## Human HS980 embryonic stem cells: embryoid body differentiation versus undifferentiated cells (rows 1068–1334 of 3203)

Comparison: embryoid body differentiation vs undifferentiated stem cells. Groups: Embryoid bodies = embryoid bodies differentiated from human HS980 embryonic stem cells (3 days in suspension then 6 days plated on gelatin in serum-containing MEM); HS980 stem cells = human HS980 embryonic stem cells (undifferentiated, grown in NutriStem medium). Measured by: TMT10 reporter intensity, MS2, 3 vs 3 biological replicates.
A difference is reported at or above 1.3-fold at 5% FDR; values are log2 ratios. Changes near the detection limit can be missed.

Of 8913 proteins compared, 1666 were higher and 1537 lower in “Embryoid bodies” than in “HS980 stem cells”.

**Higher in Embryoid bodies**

| gene | name | log2 ratio |
| --- | --- | --- |
| CCDC22 | Coiled-coil domain-containing protein 22 | +0.9 |
| NECAP2 | Adaptin ear-binding coat-associated protein 2 | +0.9 |
| GSN | Gelsolin | +0.9 |
| SMIM1 | Small integral membrane protein 1 | +0.9 |
| GATA3 | Trans-acting T-cell-specific transcription factor GATA-3 | +0.9 |
| GALNT11 | Polypeptide N-acetylgalactosaminyltransferase 11 | +0.9 |
| MXRA5 | Matrix-remodeling-associated protein 5 | +0.9 |
| C4orf33 | UPF0462 protein C4orf33 | +0.9 |
| CD47 | Leukocyte surface antigen CD47 | +0.9 |
| SNX5 | Sorting nexin-5 | +0.9 |
| ARSA | Arylsulfatase A | +0.9 |
| APLF | Aprataxin and PNK-like factor | +0.9 |
| GLI3 | Transcriptional activator GLI3 | +0.9 |
| CCDC93 | Coiled-coil domain-containing protein 93 | +0.9 |
| TES | Testin | +0.9 |
| ARSK | Arylsulfatase K | +0.9 |
| NID2 | Nidogen-2 | +0.9 |
| MSRB2 | Methionine-R-sulfoxide reductase B2, mitochondrial | +0.9 |
| COL5A1 | Collagen alpha-1(V) chain | +0.9 |
| CASP7 | Caspase-7 | +0.9 |
| MINDY3 | Ubiquitin carboxyl-terminal hydrolase MINDY-3 | +0.9 |
| SNX6 | Sorting nexin-6 | +0.9 |
| PXDC1 | PX domain-containing protein 1 | +0.9 |
| SDC4 | Syndecan-4 | +0.9 |
| BAG3 | BAG family molecular chaperone regulator 3 | +0.9 |
| MPZL1 | Myelin protein zero-like protein 1 | +0.9 |
| TIMP3 | Metalloproteinase inhibitor 3 | +0.9 |
| ABLIM1 | Actin-binding LIM protein 1 | +0.9 |
| TET2 | Methylcytosine dioxygenase TET2 | +0.9 |
| RELL1 | RELT-like protein 1 | +0.9 |
| SIGIRR | Single Ig IL-1-related receptor | +0.9 |
| LTBP4 | Latent-transforming growth factor beta-binding protein 4 | +0.9 |
| HEPH | Hephaestin | +0.9 |
| SLFN5 | Schlafen family member 5 | +0.9 |
| BCAM | Basal cell adhesion molecule | +0.9 |
| TNFRSF19 | Tumor necrosis factor receptor superfamily member 19 | +0.9 |
| NMRK1 | Nicotinamide riboside kinase 1 | +0.9 |
| TFAP2C | Transcription factor AP-2 gamma | +0.9 |
| PBX3 | Pre-B-cell leukemia transcription factor 3 | +0.9 |
| LAMTOR3 | Ragulator complex protein LAMTOR3 | +0.9 |
| HIBADH | 3-hydroxyisobutyrate dehydrogenase, mitochondrial | +0.9 |
| PLEKHA6 | Pleckstrin homology domain-containing family A member 6 | +0.9 |
| CAMK2D | Calcium/calmodulin-dependent protein kinase type II subunit delta | +0.9 |
| COMMD7 | COMM domain-containing protein 7 | +0.9 |
| RFX5 | DNA-binding protein RFX5 | +0.9 |
| FOXO3 | Forkhead box protein O3 | +0.9 |
| TMEM87B | Transmembrane protein 87B | +0.9 |
| SEMA5A | Semaphorin-5A | +0.9 |
| DHX32 | Putative pre-mRNA-splicing factor ATP-dependent RNA helicase DHX32 | +0.9 |
| STX7 | Syntaxin-7 | +0.9 |
| TJP2 | Tight junction protein 2 | +0.9 |
| VWF | von Willebrand factor | +0.9 |
| CAPNS1 | Calpain small subunit 1 | +0.9 |
| OPTN | Optineurin | +0.9 |
| PSME1 | Proteasome activator complex subunit 1 | +0.9 |
| ARHGAP27 | Rho GTPase-activating protein 27 | +0.8 |
| LRCH1 | Leucine-rich repeat and calponin homology domain-containing protein 1 | +0.8 |
| TEAD1 | Transcriptional enhancer factor TEF-1 | +0.8 |
| ALDH8A1 | 2-aminomuconic semialdehyde dehydrogenase | +0.8 |
| FHIP2B | FHF complex subunit HOOK-interacting protein 2B | +0.8 |
| HP1BP3 | Heterochromatin protein 1-binding protein 3 | +0.8 |
| SMYD2 | N-lysine methyltransferase SMYD2 | +0.8 |
| COL5A2 | Collagen alpha-2(V) chain | +0.8 |
| NAPRT | Nicotinate phosphoribosyltransferase | +0.8 |
| SPAG1 | Sperm-associated antigen 1 | +0.8 |
| SDCBP | Syntenin-1 | +0.8 |
| GDF15 | Growth/differentiation factor 15 | +0.8 |
| TTN | Titin | +0.8 |
| ISYNA1 | Inositol-3-phosphate synthase 1 | +0.8 |
| CGN | Cingulin | +0.8 |
| WIPI1 | WD repeat domain phosphoinositide-interacting protein 1 | +0.8 |
| ANTXR2 | Anthrax toxin receptor 2 | +0.8 |
| BIN3 | Bridging integrator 3 | +0.8 |
| CTNNA1 | Catenin alpha-1 | +0.8 |
| CCDC92 | Coiled-coil domain-containing protein 92 | +0.8 |
| STX3 | Syntaxin-3 | +0.8 |
| ARL6IP5 | PRA1 family protein 3 | +0.8 |
| TBC1D1 | TBC1 domain family member 1 | +0.8 |
| ANP32B | Acidic leucine-rich nuclear phosphoprotein 32 family member B | +0.8 |
| MEST | Mesoderm-specific transcript homolog protein | +0.8 |
| KHDRBS3 | KH domain-containing, RNA-binding, signal transduction-associated protein 3 | +0.8 |
| PRXL2A | Peroxiredoxin-like 2A | +0.8 |
| TTC7B | Tetratricopeptide repeat protein 7B | +0.8 |
| SERPING1 | Plasma protease C1 inhibitor | +0.8 |
| AKR7A2 | Aflatoxin B1 aldehyde reductase member 2 | +0.8 |
| FHDC1 | FH2 domain-containing protein 1 | +0.8 |
| DHTKD1 | 2-oxoadipate dehydrogenase complex component E1 | +0.8 |
| CNNM2 | Metal transporter CNNM2 | +0.8 |
| TST | Thiosulfate sulfurtransferase | +0.8 |
| HYI | Putative hydroxypyruvate isomerase | +0.8 |
| ANK3 | Ankyrin-3 | +0.8 |
| CTSK | Cathepsin K | +0.8 |
| ACTN4 |  | +0.8 |
| DAG1 | Dystroglycan 1 | +0.8 |
| MIEN1 | Migration and invasion enhancer 1 | +0.8 |
| PURA | Transcriptional activator protein Pur-alpha | +0.8 |
| HMGB2 | High mobility group protein B2 | +0.8 |
| STXBP2 | Syntaxin-binding protein 2 | +0.8 |
| RCOR1 | REST corepressor 1 | +0.8 |
| OSBPL1A | Oxysterol-binding protein-related protein 1 | +0.8 |
| CDC42BPG | Serine/threonine-protein kinase MRCK gamma | +0.8 |
| SLC38A10 | Solute carrier family 38 member 10 | +0.8 |
| CYB5R1 | NADH-cytochrome b5 reductase 1 | +0.8 |
| TNFAIP2 | Tumor necrosis factor alpha-induced protein 2 | +0.8 |
| PEG3 | Paternally-expressed gene 3 protein | +0.8 |
| WWC1 | Protein KIBRA | +0.8 |
| TLN2 | Talin-2 | +0.8 |
| PDIA5 | Protein disulfide-isomerase A5 | +0.8 |
| TLE3 | Transducin-like enhancer protein 3 | +0.8 |
| MAPK13 | Mitogen-activated protein kinase 13 | +0.8 |
| VEPH1 | Ventricular zone-expressed PH domain-containing protein homolog 1 | +0.8 |
| LMTK2 | Serine/threonine-protein kinase LMTK2 | +0.8 |
| EFEMP1 | EGF-containing fibulin-like extracellular matrix protein 1 | +0.8 |
| NDRG1 | Protein NDRG1 | +0.8 |
| TRPV2 | Transient receptor potential cation channel subfamily V member 2 | +0.8 |
| TOM1 | Target of Myb1 membrane trafficking protein | +0.8 |
| TBC1D10A | TBC1 domain family member 10A | +0.8 |
| MYH9 | Myosin-9 | +0.8 |
| TKFC | Triokinase/FMN cyclase | +0.8 |
| SIRT2 | NAD-dependent protein deacetylase sirtuin-2 | +0.8 |
| NMNAT1 | Nicotinamide/nicotinic acid mononucleotide adenylyltransferase 1 | +0.8 |
| SLC12A2 | Solute carrier family 12 member 2 | +0.8 |
| USP6NL | USP6 N-terminal-like protein | +0.8 |
| ZNF664 | Zinc finger protein 664 | +0.8 |
| HSPB1 | Heat shock protein beta-1 | +0.8 |
| ZNF800 | Zinc finger protein 800 | +0.8 |
| TMCC1 | Transmembrane and coiled-coil domains protein 1 | +0.8 |
| LMNA | Prelamin-A/C | +0.8 |
| ERMP1 | Endoplasmic reticulum metallopeptidase 1 | +0.8 |
| SCAPER | S phase cyclin A-associated protein in the endoplasmic reticulum | +0.8 |
| PICALM | Phosphatidylinositol-binding clathrin assembly protein | +0.8 |
| EPS8L1 | Epidermal growth factor receptor kinase substrate 8-like protein 1 | +0.8 |
| NCAM2 | Neural cell adhesion molecule 2 | +0.8 |

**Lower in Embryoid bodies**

| gene | protein name | log2 ratio |
| --- | --- | --- |
| TMX1 | Thioredoxin-related transmembrane protein 1 | -0.7 |
| EDRF1 | Erythroid differentiation-related factor 1 | -0.7 |
| HS6ST1 | Heparan-sulfate 6-O-sulfotransferase 1 | -0.7 |
| UTP14A | U3 small nucleolar RNA-associated protein 14 homolog A | -0.7 |
| FAM171A2 | Protein FAM171A2 | -0.7 |
| NLGN4X/NLGN4Y | Neuroligin-4, X-linked | -0.7 |
| ZNHIT6 | Box C/D snoRNA protein 1 | -0.7 |
| NPTX2 | Neuronal pentraxin-2 | -0.7 |
| MAP7D3 | MAP7 domain-containing protein 3 | -0.7 |
| MAGI1 | Membrane-associated guanylate kinase, WW and PDZ domain-containing protein 1 | -0.7 |
| MYBBP1A | Myb-binding protein 1A | -0.7 |
| ZNF589 | Zinc finger protein 589 | -0.7 |
| ADISSP | Adipose-secreted signaling protein | -0.7 |
| PFDN6 | Prefoldin subunit 6 | -0.7 |
| CDKAL1 | Threonylcarbamoyladenosine tRNA methylthiotransferase | -0.7 |
| ALDOC | Fructose-bisphosphate aldolase C | -0.7 |
| ALDH1B1 | Aldehyde dehydrogenase X, mitochondrial | -0.7 |
| LSG1 | Large subunit GTPase 1 homolog | -0.7 |
| LRRN1 | Leucine-rich repeat neuronal protein 1 | -0.7 |
| DNMT3A | DNA (cytosine-5)-methyltransferase 3A | -0.7 |
| IPO5 | Importin-5 | -0.7 |
| DBNDD1 | Dysbindin domain-containing protein 1 | -0.7 |
| AK6 | Adenylate kinase isoenzyme 6 | -0.7 |
| POLR3K | DNA-directed RNA polymerase III subunit RPC10 | -0.7 |
| BYSL | Bystin | -0.7 |
| PALM3 | Paralemmin-3 | -0.7 |
| QSER1 | Glutamine and serine-rich protein 1 | -0.7 |
| CSDE1 | Cold shock domain-containing protein E1 | -0.7 |
| KLHL3 | Kelch-like protein 3 | -0.7 |
| MYSM1 | Deubiquitinase MYSM1 | -0.7 |
| RBPJ | Recombining binding protein suppressor of hairless | -0.7 |
| BEND3 | BEN domain-containing protein 3 | -0.7 |
| RNF138 | E3 ubiquitin-protein ligase RNF138 | -0.7 |
| GRSF1 | G-rich sequence factor 1 | -0.7 |
| RPL7L1 | Ribosomal protein uL30-like | -0.7 |
| CA8 | Carbonic anhydrase-related protein | -0.7 |
| RBIS | Ribosomal biogenesis factor | -0.7 |
| CYFIP2 | Cytoplasmic FMR1-interacting protein 2 | -0.6 |
| GDF3 | Growth/differentiation factor 3 | -0.6 |
| STK33 | Serine/threonine-protein kinase 33 | -0.6 |
| DUT | Deoxyuridine 5'-triphosphate nucleotidohydrolase, mitochondrial | -0.6 |
| TRO | Trophinin | -0.6 |
| TTLL4 | Tubulin monoglutamylase TTLL4 | -0.6 |
| SEC61A2 | Protein transport protein Sec61 subunit alpha isoform 2 | -0.6 |
| CTU1 | Cytoplasmic tRNA 2-thiolation protein 1 | -0.6 |
| RAB19 | Ras-related protein Rab-19 | -0.6 |
| USP36 | Ubiquitin carboxyl-terminal hydrolase 36 | -0.6 |
| CNTNAP3/CNTNAP3B | Contactin-associated protein-like 3 | -0.6 |
| DBN1 | Drebrin | -0.6 |
| KNOP1 | Lysine-rich nucleolar protein 1 | -0.6 |
| ARMCX1 | Armadillo repeat-containing X-linked protein 1 | -0.6 |
| RAB3A | Ras-related protein Rab-3A | -0.6 |
| MTERF1 | Transcription termination factor 1, mitochondrial | -0.6 |
| PTRHD1 | Putative peptidyl-tRNA hydrolase PTRHD1 | -0.6 |
| PLCB3 | 1-phosphatidylinositol 4,5-bisphosphate phosphodiesterase beta-3 | -0.6 |
| CCDC59 | Thyroid transcription factor 1-associated protein 26 | -0.6 |
| TRUB2 | Pseudouridylate synthase TRUB2, mitochondrial | -0.6 |
| DHX33 | ATP-dependent RNA helicase DHX33 | -0.6 |
| DDX52 | Probable ATP-dependent RNA helicase DDX52 | -0.6 |
| ZNF217 | Zinc finger protein 217 | -0.6 |
| AURKB | Aurora kinase B | -0.6 |
| CPAP | Centrosomal P4.1-associated protein | -0.6 |
| C1QBP | Complement component 1 Q subcomponent-binding protein, mitochondrial | -0.6 |
| TGIF1 | Homeobox protein TGIF1 | -0.6 |
| AKIRIN2 | Akirin-2 | -0.6 |
| PTCD1 | Pentatricopeptide repeat-containing protein 1, mitochondrial | -0.6 |
| MRPL43 | Large ribosomal subunit protein mL43 | -0.6 |
| POLE4 | DNA polymerase epsilon subunit 4 | -0.6 |
| TFDP2 | Transcription factor Dp-2 | -0.6 |
| HAUS7 | HAUS augmin-like complex subunit 7 | -0.6 |
| COA7 | Cytochrome c oxidase assembly factor 7 | -0.6 |
| DDX43 | Probable ATP-dependent RNA helicase DDX43 | -0.6 |
| PDCD2L | Programmed cell death protein 2-like | -0.6 |
| MAPKAPK5 | MAP kinase-activated protein kinase 5 | -0.6 |
| TESC | Calcineurin B homologous protein 3 | -0.6 |
| SMIM26 | Small integral membrane protein 26 | -0.6 |
| ATL1 | Atlastin-1 | -0.6 |
| CDK2AP1 | Cyclin-dependent kinase 2-associated protein 1 | -0.6 |
| NCAPG2 | Condensin-2 complex subunit G2 | -0.6 |
| NIFK | MKI67 FHA domain-interacting nucleolar phosphoprotein | -0.6 |
| FASN | Fatty acid synthase | -0.6 |
| VANGL2 | Vang-like protein 2 | -0.6 |
| RIC8B | Chaperone Ric-8B | -0.6 |
| ERAL1 | GTPase Era, mitochondrial | -0.6 |
| BIRC5 | Baculoviral IAP repeat-containing protein 5 | -0.6 |
| STAU1 | Double-stranded RNA-binding protein Staufen homolog 1 | -0.6 |
| DCUN1D4 | DCN1-like protein 4 | -0.6 |
| CCDC134 | Coiled-coil domain-containing protein 134 | -0.6 |
| ABCF1 | ATP-binding cassette sub-family F member 1 | -0.6 |
| CCNB2 | G2/mitotic-specific cyclin-B2 | -0.6 |
| MRPS28 | Small ribosomal subunit protein bS1m | -0.6 |
| MEA1 | Male-enhanced antigen 1 | -0.6 |
| SSNA1 | Microtubule nucleation factor SSNA1 | -0.6 |
| CDC37L1 | Hsp90 co-chaperone Cdc37-like 1 | -0.6 |
| MAD2L1 | Mitotic spindle assembly checkpoint protein MAD2A | -0.6 |
| CENPF | Centromere protein F | -0.6 |
| RTN3 | Reticulon-3 | -0.6 |
| CENPK | Centromere protein K | -0.6 |
| DNAJC15 | DnaJ homolog subfamily C member 15 | -0.6 |
| RSL1D1 | Ribosomal L1 domain-containing protein 1 | -0.6 |
| YBX3 | Y-box-binding protein 3 | -0.6 |
| ZNF90 | Zinc finger protein 90 | -0.6 |
| HEATR1 | HEAT repeat-containing protein 1 | -0.6 |
| CENPQ | Centromere protein Q | -0.6 |
| TBC1D4 | TBC1 domain family member 4 | -0.6 |
| DNAAF2 | Protein kintoun | -0.6 |
| CD40 | Tumor necrosis factor receptor superfamily member 5 | -0.6 |
| TSR2 | Pre-rRNA-processing protein TSR2 homolog | -0.6 |
| SLC20A1 | Sodium-dependent phosphate transporter 1 | -0.6 |
| NAA15 | N-alpha-acetyltransferase 15, NatA auxiliary subunit | -0.6 |
| PDF | Peptide deformylase, mitochondrial | -0.6 |
| POLR1G | DNA-directed RNA polymerase I subunit RPA34 | -0.6 |
| KCTD3 | BTB/POZ domain-containing protein KCTD3 | -0.6 |
| FMNL3 | Formin-like protein 3 | -0.6 |
| MRPS23 | Small ribosomal subunit protein mS23 | -0.6 |
| RAD18 | E3 ubiquitin-protein ligase RAD18 | -0.6 |
| SBNO2 | Protein strawberry notch homolog 2 | -0.6 |
| PIAS2 | E3 SUMO-protein ligase PIAS2 | -0.6 |
| CXADR | Coxsackievirus and adenovirus receptor | -0.6 |
| RAB15 | Ras-related protein Rab-15 | -0.6 |
| EPHB4 | Ephrin type-B receptor 4 | -0.6 |
| PES1 | Pescadillo homolog | -0.6 |
| ATPAF1 | ATP synthase mitochondrial F1 complex assembly factor 1 | -0.6 |
| NOP16 | Nucleolar protein 16 | -0.6 |
| ACD | Adrenocortical dysplasia protein homolog | -0.6 |
| PTTG1/PTTG2 | Securin | -0.6 |
| PCGF2 | Polycomb group RING finger protein 2 | -0.6 |
| UTP20 | Small subunit processome component 20 homolog | -0.6 |
| BOP1 | Ribosome biogenesis protein BOP1 | -0.6 |
| SALL1 | Sal-like protein 1 | -0.6 |
| DHX30 | ATP-dependent RNA helicase DHX30 | -0.6 |
| SLC35A4 | SLC35A4 upstream open reading frame protein | -0.6 |
| NOM1 | Nucleolar MIF4G domain-containing protein 1 | -0.6 |
| USP9X | Ubiquitin carboxyl-terminal hydrolase 9X | -0.6 |